== MSMEG_6391 (Propionyl-CoA carboxylase beta chain) in Mycolicibacterium smegmatis ==

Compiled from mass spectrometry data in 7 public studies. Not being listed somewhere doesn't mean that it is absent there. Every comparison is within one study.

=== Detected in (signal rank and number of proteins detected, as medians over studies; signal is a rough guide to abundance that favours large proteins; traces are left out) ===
cultured cells: no. 190 of 3100 (6 studies, 77 to 990)

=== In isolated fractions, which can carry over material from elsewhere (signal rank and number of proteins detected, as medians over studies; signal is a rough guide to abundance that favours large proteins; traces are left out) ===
cultured cells, soluble fraction: no. 39 of 1600 (1 study)
cultured cells, ribosomes: no. 110 of 3100 (1 study)